**Sh3tc1 (SH3 domain and tetratricopeptide repeats 1), Rattus norvegicus [D3ZLQ9]**

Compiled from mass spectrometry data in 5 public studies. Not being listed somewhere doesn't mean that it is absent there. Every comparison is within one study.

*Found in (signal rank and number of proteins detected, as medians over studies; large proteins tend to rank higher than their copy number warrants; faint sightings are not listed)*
- kidney; rank 3200 of 7300 (3 studies, 2700 to 3700)
- kidney tubules; rank 3500 of 5900 (1 study)
- glomerulus; rank 4200 of 6200 (1 study)

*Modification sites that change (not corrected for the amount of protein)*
- S259 phosphorylation (D3ZLQ9): kidney of Wistar rats; cyclosporine A (3 days) vs saline vehicle: 3x higher (n=4)
- S259 phosphorylation (D3ZLQ9): kidney of Wistar rats; cyclosporine A (3 weeks) vs saline vehicle: 2.4x higher (n=4)